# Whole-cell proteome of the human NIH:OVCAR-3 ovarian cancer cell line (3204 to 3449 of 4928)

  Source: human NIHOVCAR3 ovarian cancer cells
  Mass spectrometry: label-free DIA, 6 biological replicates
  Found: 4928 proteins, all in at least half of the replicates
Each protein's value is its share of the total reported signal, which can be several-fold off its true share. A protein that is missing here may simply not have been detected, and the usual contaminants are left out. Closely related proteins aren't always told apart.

| rank | gene | accession | description | share (ppm) | detected in |
| --- | --- | --- | --- | --- | --- |
| 3204 | QRICH1 | Q2TAL8 | Transcriptional regulator QRICH1 | 29 | 6/6 |
| 3205 | GLTP | Q9NZD2 | Glycolipid transfer protein | 29 | 6/6 |
| 3206 | PLRG1 | O43660 | Pleiotropic regulator 1 | 29 | 6/6 |
| 3207 | PEX16 | Q9Y5Y5 | Peroxisomal membrane protein PEX16 | 29 | 6/6 |
| 3208 | FRYL | O94915 | Protein furry homolog-like | 29 | 6/6 |
| 3209 | MTX3 | Q5HYI7 | Metaxin-3 | 29 | 6/6 |
| 3210 | GSTZ1 | O43708 | Maleylacetoacetate isomerase | 29 | 6/6 |
| 3211 | ATP6V0A1 | Q93050 | V-type proton ATPase 116 kDa subunit a 1 | 29 | 4/6 |
| 3212 | NOP16 | Q9Y3C1 | Nucleolar protein 16 | 29 | 6/6 |
| 3213 | PI4KA | P42356 | Phosphatidylinositol 4-kinase alpha | 29 | 6/6 |
| 3214 | TBC1D23 | Q9NUY8 | TBC1 domain family member 23 | 29 | 6/6 |
| 3215 | SOD2 | P04179 | Superoxide dismutase [Mn], mitochondrial | 29 | 6/6 |
| 3216 | TP53RK | Q96S44 | EKC/KEOPS complex subunit TP53RK | 29 | 6/6 |
| 3217 | PHIP | Q8WWQ0 | PH-interacting protein | 29 | 6/6 |
| 3218 | AP2S1 | P53680 | AP-2 complex subunit sigma | 29 | 4/6 |
| 3219 | WFS1 | O76024 | Wolframin | 29 | 6/6 |
| 3220 | NARS2 | Q96I59 | Asparaginyl-tRNA synthetase | 29 | 6/6 |
| 3221 | ATP13A1 | Q9HD20 | Endoplasmic reticulum transmembrane helix translocase | 29 | 6/6 |
| 3222 | PEX19 | P40855 | Peroxisomal biogenesis factor 19 | 29 | 6/6 |
| 3223 | C8orf82 | Q6P1X6 | UPF0598 protein C8orf82 | 29 | 6/6 |
| 3224 | RANBP9 | Q96S59 | Ran-binding protein 9 | 29 | 6/6 |
| 3225 | MTERF3 | Q96E29 | Transcription termination factor 3, mitochondrial | 29 | 4/6 |
| 3226 | MZT2A | Q6P582 | Mitotic-spindle organizing protein 2A | 29 | 6/6 |
| 3227 | CCNK | O75909 | Cyclin-K | 29 | 6/6 |
| 3228 | FKBP11 | Q9NYL4 | Peptidyl-prolyl cis-trans isomerase FKBP11 | 29 | 4/6 |
| 3229 | GLUL | P15104 | Glutamine synthetase | 29 | 6/6 |
| 3230 | BICD2 | Q8TD16 | Protein bicaudal D homolog 2 | 29 | 6/6 |
| 3231 | TACSTD2 | P09758 | Tumor-associated calcium signal transducer 2 | 29 | 6/6 |
| 3232 | NID2 | Q14112 | Nidogen-2 | 29 | 5/6 |
| 3233 | SLC67A1 | Q96BI1 | Solute carrier family 67 member A1 | 29 | 6/6 |
| 3234 | UBE2G1 | P62253 | Ubiquitin-conjugating enzyme E2 G1 | 29 | 6/6 |
| 3235 | RPTOR | Q8N122 | Regulatory-associated protein of mTOR | 29 | 6/6 |
| 3236 | GCA | P28676 | Grancalcin | 29 | 6/6 |
| 3237 | UBE3A | Q05086 | Ubiquitin-protein ligase E3A | 29 | 6/6 |
| 3238 | PRIM2 | P49643 | DNA primase large subunit | 29 | 6/6 |
| 3239 | TRMT2A | Q8IZ69 | tRNA (uracil-5-)-methyltransferase homolog A | 29 | 6/6 |
| 3240 | TNS3 | Q68CZ2 | Tensin-3 | 29 | 6/6 |
| 3241 | FHL3 | Q13643 | Four and a half LIM domains protein 3 | 29 | 6/6 |
| 3242 | ZNF148 | Q9UQR1 | Zinc finger protein 148 | 29 | 6/6 |
| 3243 | UEVLD | Q8IX04 | Ubiquitin-conjugating enzyme E2 variant 3 | 29 | 6/6 |
| 3244 | ANKFY1 | Q9P2R3 | Rabankyrin-5 | 29 | 6/6 |
| 3245 | EPN2 | O95208 | Epsin-2 | 29 | 6/6 |
| 3246 | TRIM56 | Q9BRZ2 | E3 ubiquitin-protein ligase TRIM56 | 29 | 6/6 |
| 3247 | SIN3A | Q96ST3 | Paired amphipathic helix protein Sin3a | 29 | 6/6 |
| 3248 | SYMPK | Q92797 | Symplekin | 29 | 6/6 |
| 3249 | TRMT5 | Q32P41 | tRNA (guanine(37)-N(1))-methyltransferase | 29 | 6/6 |
| 3250 | PVR | P15151 | Poliovirus receptor | 29 | 3/6 |
| 3251 | INTS12 | Q96CB8 | Integrator complex subunit 12 | 29 | 6/6 |
| 3252 | NEK9 | Q8TD19 | Serine/threonine-protein kinase Nek9 | 29 | 6/6 |
| 3253 | ECHDC1 | Q9NTX5 | Ethylmalonyl-CoA decarboxylase | 29 | 6/6 |
| 3254 | RAB3A | P20336 | Ras-related protein Rab-3A | 29 | 4/6 |
| 3255 | CNPY3 | Q9BT09 | Protein canopy homolog 3 | 29 | 6/6 |
| 3256 | INTS6 | Q9UL03 | Integrator complex subunit 6 | 29 | 6/6 |
| 3257 | ARAP1 | Q96P48 | Arf-GAP with Rho-GAP domain, ANK repeat and PH domain-containing protein 1 | 28 | 6/6 |
| 3258 | MICAL2 | O94851 | [F-actin]-monooxygenase MICAL2 | 28 | 6/6 |
| 3259 | FAR1 | Q8WVX9 | Fatty acyl-CoA reductase 1 | 28 | 6/6 |
| 3260 | PRPS2 | P11908 | Ribose-phosphate pyrophosphokinase 2 | 28 | 6/6 |
| 3261 | NHERF2 | Q15599 | Na(+)/H(+) exchange regulatory cofactor NHE-RF2 | 28 | 6/6 |
| 3262 | ACYP1 | P07311 | Acylphosphatase-1 | 28 | 6/6 |
| 3263 | CHID1 | Q9BWS9 | Chitinase domain-containing protein 1 | 28 | 6/6 |
| 3264 | STAG2 | Q8N3U4 | Cohesin subunit SA-2 | 28 | 6/6 |
| 3265 | MRPL48 | Q96GC5 | Large ribosomal subunit protein mL48 | 28 | 6/6 |
| 3266 | C19orf47 | Q8N9M1 | Uncharacterized protein C19orf47 | 28 | 6/6 |
| 3267 | GABARAPL2 | P60520 | Gamma-aminobutyric acid receptor-associated protein-like 2 | 28 | 6/6 |
| 3268 | SLC20A2 | Q08357 | Sodium-dependent phosphate transporter 2 | 28 | 6/6 |
| 3269 | CPSF4 | O95639 | Cleavage and polyadenylation specificity factor subunit 4 | 28 | 6/6 |
| 3270 | MTCL1 | Q9Y4B5 | Microtubule cross-linking factor 1 | 28 | 3/6 |
| 3271 | TRRAP | Q9Y4A5 | Transformation/transcription domain-associated protein | 28 | 6/6 |
| 3272 | TRAPPC6B | Q86SZ2 | Trafficking protein particle complex subunit 6B | 28 | 6/6 |
| 3273 | ALDH2 | P05091 | Aldehyde dehydrogenase, mitochondrial | 28 | 6/6 |
| 3274 | CUL4B | Q13620 | Cullin-4B | 28 | 6/6 |
| 3275 | HOOK1 | Q9UJC3 | Protein Hook homolog 1 | 28 | 6/6 |
| 3276 | STX5 | Q13190 | Syntaxin-5 | 28 | 6/6 |
| 3277 | SMAP2 | Q8WU79 | Stromal membrane-associated protein 2 | 28 | 6/6 |
| 3278 | MAP2K1 | Q02750 | Dual specificity mitogen-activated protein kinase kinase 1 | 28 | 6/6 |
| 3279 | METTL3 | Q86U44 | N(6)-adenosine-methyltransferase catalytic subunit METTL3 | 28 | 6/6 |
| 3280 | CBFB | Q13951 | Core-binding factor subunit beta | 28 | 6/6 |
| 3281 | LACTB | P83111 | Serine beta-lactamase-like protein LACTB, mitochondrial | 28 | 5/6 |
| 3282 | SUN1 | O94901 | SUN domain-containing protein 1 | 28 | 6/6 |
| 3283 | UTRN | P46939 | Utrophin | 28 | 6/6 |
| 3284 | UNG | P13051 | Uracil-DNA glycosylase | 28 | 6/6 |
| 3285 | HIBCH | Q6NVY1 | 3-hydroxyisobutyryl-CoA hydrolase, mitochondrial | 28 | 6/6 |
| 3286 | WDR46 | O15213 | WD repeat-containing protein 46 | 28 | 6/6 |
| 3287 | CBR3 | O75828 | Carbonyl reductase [NADPH] 3 | 28 | 5/6 |
| 3288 | SCRN2 | Q96FV2 | Secernin-2 | 28 | 6/6 |
| 3289 | NAA30 | Q147X3 | N-alpha-acetyltransferase 30 | 28 | 6/6 |
| 3290 | PI4K2A | Q9BTU6 | Phosphatidylinositol 4-kinase type 2-alpha | 28 | 6/6 |
| 3291 | COX20 | Q5RI15 | Cytochrome c oxidase assembly protein COX20, mitochondrial | 28 | 6/6 |
| 3292 | ALG2 | Q9H553 | Alpha-1,3/1,6-mannosyltransferase ALG2 | 28 | 6/6 |
| 3293 | TPX2 | Q9ULW0 | Targeting protein for Xklp2 | 28 | 6/6 |
| 3294 | POLD3 | Q15054 | DNA polymerase delta subunit 3 | 28 | 6/6 |
| 3295 | TMED2 | Q15363 | Transmembrane emp24 domain-containing protein 2 | 28 | 6/6 |
| 3296 | OTUD4 | Q01804 | OTU domain-containing protein 4 | 28 | 6/6 |
| 3297 | CFAP298 | P57076 | Cilia- and flagella-associated protein 298 | 28 | 6/6 |
| 3298 | FUT8 | Q9BYC5 | Alpha-(1,6)-fucosyltransferase | 28 | 6/6 |
| 3299 | LMO7 | Q8WWI1 | LIM domain only protein 7 | 28 | 6/6 |
| 3300 | SMG6 | Q86US8 | Telomerase-binding protein EST1A | 28 | 6/6 |
| 3301 | PLCG1 | P19174 | 1-phosphatidylinositol 4,5-bisphosphate phosphodiesterase gamma-1 | 28 | 6/6 |
| 3302 | CD109 | Q6YHK3 | CD109 antigen | 28 | 6/6 |
| 3303 | DENND10 | Q8TCE6 | DENN domain-containing protein 10 | 28 | 5/6 |
| 3304 | SLC12A4 | Q9UP95 | Solute carrier family 12 member 4 | 28 | 6/6 |
| 3305 | SURF2 | Q15527 | Surfeit locus protein 2 | 27 | 6/6 |
| 3306 | MPI | P34949 | Mannose-6-phosphate isomerase | 27 | 5/6 |
| 3307 | ADARB1 | P78563 | Double-stranded RNA-specific editase 1 | 27 | 6/6 |
| 3308 | ZW10 | O43264 | Centromere/kinetochore protein zw10 homolog | 27 | 6/6 |
| 3309 | DCBLD2 | Q96PD2 | Discoidin, CUB and LCCL domain-containing protein 2 | 27 | 6/6 |
| 3310 | NUDCD3 | Q8IVD9 | NudC domain-containing protein 3 | 27 | 6/6 |
| 3311 | ARGLU1 | Q9NWB6 | Arginine and glutamate-rich protein 1 | 27 | 6/6 |
| 3312 | RFT1 | Q96AA3 | Man(5)GlcNAc(2)-PP-dolichol translocation protein RFT1 | 27 | 6/6 |
| 3313 | FBXO2 | Q9UK22 | F-box only protein 2 | 27 | 6/6 |
| 3314 | NUP35 | Q8NFH5 | Nucleoporin NUP35 | 27 | 6/6 |
| 3315 | BCR | P11274 | Breakpoint cluster region protein | 27 | 5/6 |
| 3316 | FTSJ1 | Q9UET6 | tRNA (cytidine(32)/guanosine(34)-2'-O)-methyltransferase | 27 | 6/6 |
| 3317 | AP1M1 | Q9BXS5 | AP-1 complex subunit mu-1 | 27 | 6/6 |
| 3318 | SUGP1 | Q8IWZ8 | SURP and G-patch domain-containing protein 1 | 27 | 6/6 |
| 3319 | POLR3C | Q9BUI4 | DNA-directed RNA polymerase III subunit RPC3 | 27 | 6/6 |
| 3320 | CLN5 | O75503 | Bis(monoacylglycero)phosphate synthase CLN5 | 27 | 6/6 |
| 3321 | TBC1D9B | Q66K14 | TBC1 domain family member 9B | 27 | 6/6 |
| 3322 | OSBPL9 | Q96SU4 | Oxysterol-binding protein-related protein 9 | 27 | 6/6 |
| 3323 | SRFBP1 | Q8NEF9 | Serum response factor-binding protein 1 | 27 | 6/6 |
| 3324 | SREK1 | Q8WXA9 | Splicing regulatory glutamine/lysine-rich protein 1 | 27 | 6/6 |
| 3325 | WDR4 | P57081 | tRNA (guanine-N(7)-)-methyltransferase non-catalytic subunit WDR4 | 27 | 6/6 |
| 3326 | OTUD6B | Q8N6M0 | Deubiquitinase OTUD6B | 27 | 6/6 |
| 3327 | VPS36 | Q86VN1 | Vacuolar protein-sorting-associated protein 36 | 27 | 5/6 |
| 3328 | AGPAT3 | Q9NRZ7 | 1-acyl-sn-glycerol-3-phosphate acyltransferase gamma | 27 | 6/6 |
| 3329 | UTP23 | Q9BRU9 | rRNA-processing protein UTP23 homolog | 27 | 6/6 |
| 3330 | YY1 | P25490 | Transcriptional repressor protein YY1 | 27 | 6/6 |
| 3331 | MLH1 | P40692 | DNA mismatch repair protein Mlh1 | 27 | 6/6 |
| 3332 | MFSD10 | Q14728 | Major facilitator superfamily domain-containing protein 10 | 27 | 6/6 |
| 3333 | DNAAF10 | Q96MX6 | Dynein axonemal assembly factor 10 | 27 | 6/6 |
| 3334 | GOLIM4 | O00461 | Golgi integral membrane protein 4 | 27 | 6/6 |
| 3335 | RING1 | Q06587 | E3 ubiquitin-protein ligase RING1 | 27 | 6/6 |
| 3336 | CBLB | Q13191 | E3 ubiquitin-protein ligase CBL-B | 27 | 4/6 |
| 3337 | RNF20 | Q5VTR2 | E3 ubiquitin-protein ligase BRE1A | 27 | 6/6 |
| 3338 | HSPA2 | P54652 | Heat shock-related 70 kDa protein 2 | 27 | 6/6 |
| 3339 | MRPS18B | Q9Y676 | Small ribosomal subunit protein mS40 | 27 | 6/6 |
| 3340 | SDAD1 | Q9NVU7 | Protein SDA1 homolog | 27 | 6/6 |
| 3341 | PPIE | Q9UNP9 | Peptidyl-prolyl cis-trans isomerase E | 27 | 6/6 |
| 3342 | GBP5 | Q96PP8 | Guanylate-binding protein 5 | 27 | 5/6 |
| 3343 | PRPSAP1 | Q14558 | Phosphoribosyl pyrophosphate synthase-associated protein 1 | 27 | 6/6 |
| 3344 | EHMT2 | Q96KQ7 | Histone-lysine N-methyltransferase EHMT2 | 27 | 6/6 |
| 3345 | SEPTIN10 | Q9P0V9 | Septin-10 | 27 | 6/6 |
| 3346 | CA8 | P35219 | Carbonic anhydrase-related protein | 27 | 6/6 |
| 3347 | RPUSD2 | Q8IZ73 | Pseudouridylate synthase RPUSD2 | 27 | 6/6 |
| 3348 | GAB2 | Q9UQC2 | GRB2-associated-binding protein 2 | 27 | 6/6 |
| 3349 | RAB1A | P62820 | Ras-related protein Rab-1A | 27 | 6/6 |
| 3350 | CIAO2A | Q9H5X1 | Cytosolic iron-sulfur assembly component 2A | 27 | 6/6 |
| 3351 | PITRM1 | Q5JRX3 | Presequence protease, mitochondrial | 27 | 6/6 |
| 3352 | FGD4 | Q96M96 | FYVE, RhoGEF and PH domain-containing protein 4 | 27 | 6/6 |
| 3353 | IMPDH1 | P20839 | Inosine-5'-monophosphate dehydrogenase 1 | 27 | 5/6 |
| 3354 | TMTC3 | Q6ZXV5 | Protein O-mannosyl-transferase TMTC3 | 27 | 6/6 |
| 3355 | OSBPL2 | Q9H1P3 | Oxysterol-binding protein-related protein 2 | 27 | 6/6 |
| 3356 | AP3S1 | Q92572 | AP-3 complex subunit sigma-1 | 27 | 6/6 |
| 3357 | MED17 | Q9NVC6 | Mediator of RNA polymerase II transcription subunit 17 | 26 | 6/6 |
| 3358 | FNBP4 | Q8N3X1 | Formin-binding protein 4 | 26 | 6/6 |
| 3359 | MAK16 | Q9BXY0 | Protein MAK16 homolog | 26 | 6/6 |
| 3360 | NFS1 | Q9Y697 | Cysteine desulfurase | 26 | 6/6 |
| 3361 | WDFY1 | Q8IWB7 | WD repeat and FYVE domain-containing protein 1 | 26 | 6/6 |
| 3362 | RAB35 | Q15286 | Ras-related protein Rab-35 | 26 | 6/6 |
| 3363 | ZC3H14 | Q6PJT7 | Zinc finger CCCH domain-containing protein 14 | 26 | 6/6 |
| 3364 | MSH3 | P20585 | DNA mismatch repair protein Msh3 | 26 | 6/6 |
| 3365 | PALS2 | Q9NZW5 | Protein PALS2 | 26 | 6/6 |
| 3366 | CBR4 | Q8N4T8 | 3-oxoacyl-[acyl-carrier-protein] reductase | 26 | 4/6 |
| 3367 | TARBP2 | Q15633 | RISC-loading complex subunit TARBP2 | 26 | 6/6 |
| 3368 | PLEKHA5 | Q9HAU0 | Pleckstrin homology domain-containing family A member 5 | 26 | 6/6 |
| 3369 | CDKAL1 | Q5VV42 | Threonylcarbamoyladenosine tRNA methylthiotransferase | 26 | 6/6 |
| 3370 | ZC3H7B | Q9UGR2 | Zinc finger CCCH domain-containing protein 7B | 26 | 5/6 |
| 3371 | SLC38A1 | Q9H2H9 | Sodium-coupled neutral amino acid symporter 1 | 26 | 6/6 |
| 3372 | UBE2C | O00762 | Ubiquitin-conjugating enzyme E2 C | 26 | 6/6 |
| 3373 | EXOSC8 | Q96B26 | Exosome complex component RRP43 | 26 | 6/6 |
| 3374 | ANAPC1 | Q9H1A4 | Anaphase-promoting complex subunit 1 | 26 | 6/6 |
| 3375 | PPIL3 | Q9H2H8 | Peptidyl-prolyl cis-trans isomerase-like 3 | 26 | 6/6 |
| 3376 | PIGS | Q96S52 | GPI-anchor transamidase component PIGS | 26 | 6/6 |
| 3377 | NCEH1 | Q6PIU2 | Neutral cholesterol ester hydrolase 1 | 26 | 4/6 |
| 3378 | ACSF2 | Q96CM8 | Medium-chain acyl-CoA ligase ACSF2, mitochondrial | 26 | 6/6 |
| 3379 | RAB27A | P51159 | Ras-related protein Rab-27A | 26 | 5/6 |
| 3380 | PDLIM2 | Q96JY6 | PDZ and LIM domain protein 2 | 26 | 6/6 |
| 3381 | SRBD1 | Q8N5C6 | S1 RNA-binding domain-containing protein 1 | 26 | 6/6 |
| 3382 | HSD17B7 | P56937 | 3-keto-steroid reductase/17-beta-hydroxysteroid dehydrogenase 7 | 26 | 5/6 |
| 3383 | IPO11 | Q9UI26 | Importin-11 | 26 | 6/6 |
| 3384 | MFGE8 | Q08431 | Lactadherin | 26 | 6/6 |
| 3385 | WRNIP1 | Q96S55 | ATPase WRNIP1 | 26 | 6/6 |
| 3386 | VPS33A | Q96AX1 | Vacuolar protein sorting-associated protein 33A | 26 | 6/6 |
| 3387 | MAPK14 | Q16539 | Mitogen-activated protein kinase 14 | 26 | 6/6 |
| 3388 | ARMC9 | Q7Z3E5 | LisH domain-containing protein ARMC9 | 26 | 6/6 |
| 3389 | SCD5 | Q86SK9 | Stearoyl-CoA desaturase 5 | 26 | 6/6 |
| 3390 | RCC1L | Q96I51 | RCC1-like G exchanging factor-like protein | 26 | 5/6 |
| 3391 | ACTA2/ACTG2 | P62736 | Actin, aortic smooth muscle | 26 | 6/6 |
| 3392 | THOC6 | Q86W42 | THO complex subunit 6 | 26 | 6/6 |
| 3393 | MRPL4 | Q9BYD3 | Large ribosomal subunit protein uL4m | 26 | 6/6 |
| 3394 | DVL3 | Q92997 | Segment polarity protein dishevelled homolog DVL-3 | 26 | 4/6 |
| 3395 | APP | P05067 | Amyloid-beta precursor protein | 26 | 6/6 |
| 3396 | FBXW11 | Q9UKB1 | F-box/WD repeat-containing protein 11 | 26 | 6/6 |
| 3397 | PCM1 | Q15154 | Pericentriolar material 1 protein | 26 | 6/6 |
| 3398 | C9orf78 | Q9NZ63 | Splicing factor C9orf78 | 26 | 4/6 |
| 3399 | EPB41L1 | Q9H4G0 | Band 4.1-like protein 1 | 26 | 5/6 |
| 3400 | SEL1L | Q9UBV2 | Protein sel-1 homolog 1 | 26 | 6/6 |
| 3401 | DST | Q03001 | Dystonin | 26 | 6/6 |
| 3402 | TIMELESS | Q9UNS1 | Protein timeless homolog | 26 | 6/6 |
| 3403 | SLC33A1 | O00400 | Acetyl-coenzyme A transporter 1 | 26 | 6/6 |
| 3404 | BRIX1 | Q8TDN6 | Ribosome biogenesis protein BRX1 homolog | 26 | 6/6 |
| 3405 | POLR2C | P19387 | DNA-directed RNA polymerase II subunit RPB3 | 26 | 6/6 |
| 3406 | KDM3B | Q7LBC6 | Lysine-specific demethylase 3B | 26 | 6/6 |
| 3407 | SULT1A1 | P50225 | Sulfotransferase 1A1 | 26 | 5/6 |
| 3408 | ALKBH5 | Q6P6C2 | RNA demethylase ALKBH5 | 26 | 6/6 |
| 3409 | FASTKD2 | Q9NYY8 | FAST kinase domain-containing protein 2, mitochondrial | 26 | 6/6 |
| 3410 | PDS5B | Q9NTI5 | Sister chromatid cohesion protein PDS5 homolog B | 26 | 6/6 |
| 3411 | PACS1 | Q6VY07 | Phosphofurin acidic cluster sorting protein 1 | 26 | 6/6 |
| 3412 | RAB5B | P61020 | Ras-related protein Rab-5B | 26 | 6/6 |
| 3413 | SLC16A1 | P53985 | Monocarboxylate transporter 1 | 26 | 6/6 |
| 3414 | SKIC2 | Q15477 | Superkiller complex protein 2 | 26 | 6/6 |
| 3415 | MAP2K2 | P36507 | Dual specificity mitogen-activated protein kinase kinase 2 | 26 | 6/6 |
| 3416 | RNF181 | Q9P0P0 | E3 ubiquitin-protein ligase RNF181 | 26 | 6/6 |
| 3417 | HNRNPLL | Q8WVV9 | Heterogeneous nuclear ribonucleoprotein L-like | 26 | 6/6 |
| 3418 | UPF3B | Q9BZI7 | Regulator of nonsense transcripts 3B | 26 | 6/6 |
| 3419 | FOXRED1 | Q96CU9 | FAD-dependent oxidoreductase domain-containing protein 1 | 26 | 6/6 |
| 3420 | YTHDC2 | Q9H6S0 | 3'-5' RNA helicase YTHDC2 | 25 | 6/6 |
| 3421 | GDAP2 | Q9NXN4 | Ganglioside-induced differentiation-associated protein 2 | 25 | 6/6 |
| 3422 | ZMYM2 | Q9UBW7 | Zinc finger MYM-type protein 2 | 25 | 6/6 |
| 3423 | ZMPSTE24 | O75844 | CAAX prenyl protease 1 homolog | 25 | 6/6 |
| 3424 | TTC39C | Q8N584 | Tetratricopeptide repeat protein 39C | 25 | 6/6 |
| 3425 | FBXL18 | Q96ME1 | F-box/LRR-repeat protein 18 | 25 | 6/6 |
| 3426 | NCAPG2 | Q86XI2 | Condensin-2 complex subunit G2 | 25 | 5/6 |
| 3427 | EPS15 | P42566 | Epidermal growth factor receptor substrate 15 | 25 | 6/6 |
| 3428 | PIGT | Q969N2 | GPI-anchor transamidase component PIGT | 25 | 6/6 |
| 3429 | UTP25 | Q68CQ4 | U3 small nucleolar RNA-associated protein 25 homolog | 25 | 6/6 |
| 3430 | UBR5 | O95071 | E3 ubiquitin-protein ligase UBR5 | 25 | 6/6 |
| 3431 | TMEM192 | Q8IY95 | Transmembrane protein 192 | 25 | 6/6 |
| 3432 | MTHFR | P42898 | Methylenetetrahydrofolate reductase (NADPH) | 25 | 6/6 |
| 3433 | POU2F1 | P14859 | POU domain, class 2, transcription factor 1 | 25 | 6/6 |
| 3434 | WARS2 | Q9UGM6 | Tryptophan--tRNA ligase, mitochondrial | 25 | 6/6 |
| 3435 | MRPS11 | P82912 | Small ribosomal subunit protein uS11m | 25 | 6/6 |
| 3436 | STRN | O43815 | Striatin | 25 | 6/6 |
| 3437 | AUP1 | Q9Y679 | Lipid droplet-regulating VLDL assembly factor AUP1 | 25 | 6/6 |
| 3438 | HECTD1 | Q9ULT8 | E3 ubiquitin-protein ligase HECTD1 | 25 | 6/6 |
| 3439 | IRF2BP2 | Q7Z5L9 | Interferon regulatory factor 2-binding protein 2 | 25 | 6/6 |
| 3440 | CLMN | Q96JQ2 | Calmin | 25 | 6/6 |
| 3441 | GATAD2A | Q86YP4 | Transcriptional repressor p66-alpha | 25 | 6/6 |
| 3442 | DOHH | Q9BU89 | Deoxyhypusine hydroxylase | 25 | 6/6 |
| 3443 | NDUFAF7 | Q7L592 | Protein arginine methyltransferase NDUFAF7, mitochondrial | 25 | 6/6 |
| 3444 | NME7 | Q9Y5B8 | Nucleoside diphosphate kinase homolog 7 | 25 | 4/6 |
| 3445 | NAA35 | Q5VZE5 | N-alpha-acetyltransferase 35, NatC auxiliary subunit | 25 | 6/6 |
| 3446 | FNTB | P49356 | Protein farnesyltransferase subunit beta | 25 | 6/6 |
| 3447 | NCAPD3 | P42695 | Condensin-2 complex subunit D3 | 25 | 6/6 |
| 3448 | PEX11B | O96011 | Peroxisomal membrane protein 11B | 25 | 6/6 |
| 3449 | MTFP1 | Q9UDX5 | Mitochondrial fission process protein 1 | 25 | 6/6 |